Arabidopsis thaliana Large ribosomal RNA subunit accumulation protein YCED homolog 2, chloroplastic (At3g19800)

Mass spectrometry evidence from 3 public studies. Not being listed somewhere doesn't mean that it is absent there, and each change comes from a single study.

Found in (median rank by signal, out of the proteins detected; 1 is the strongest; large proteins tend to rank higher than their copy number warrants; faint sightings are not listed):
• whole plant; no. 2400 of 10000 (1 study)
• seedling; no. 3600 of 5800 (1 study)

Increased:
• whole seedlings of Arabidopsis thaliana Col-0 grown 3 days in the dark; 24 h white light vs 0 h (etiolated): 46x (n=3)
• whole seedlings of Arabidopsis thaliana Col-0 grown 3 days in the dark; 48 h white light vs 0 h (etiolated): 61x (n=3)
• whole seedlings of Arabidopsis thaliana Col-0 grown 3 days in the dark; 72 h white light vs 0 h (etiolated): 88x (n=3)
• whole seedlings of Arabidopsis thaliana Col-0 grown 3 days in the dark; 96 h white light vs 0 h (etiolated): 47x (n=3)